Staphylococcus aureus SAOUHSC_00330, DUF1398 domain-containing protein

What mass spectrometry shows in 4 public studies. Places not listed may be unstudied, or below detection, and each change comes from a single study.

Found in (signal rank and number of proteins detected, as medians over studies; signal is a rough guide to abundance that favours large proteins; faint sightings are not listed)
- cultured cells  rank 960 of 1500 (3 studies, 690 to 970)

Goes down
- A549 cell infection environment vs TSB medium [ciprofloxacin-sensitive Staphylococcus aureus (strain NCTC 8325 background)]: 2.1-fold (n=3)
- ciprofloxacin-resistant vs ciprofloxacin-sensitive strain, both in TSB medium [ciprofloxacin-resistant Staphylococcus aureus (strain NCTC 8325 background) vs ciprofloxacin-sensitive Staphylococcus aureus (strain NCTC 8325 background)]: 1.9-fold (n=3)
- monensin-resistant mutant 1 vs susceptible parent strain [Staphylococcus aureus USA300 JE2 strains grown in Mueller-Hinton broth]: 1.7-fold (n=2)
- monensin-resistant mutant 2 vs susceptible parent strain [Staphylococcus aureus USA300 JE2 strains grown in Mueller-Hinton broth]: 1.6-fold (n=2)
- monensin-resistant mutant 3 vs susceptible parent strain [Staphylococcus aureus USA300 JE2 strains grown in Mueller-Hinton broth]: 1.9-fold (n=2)
- monensin-resistant mutant 4 vs susceptible parent strain [Staphylococcus aureus USA300 JE2 strains grown in Mueller-Hinton broth]: 1.4-fold (n=2)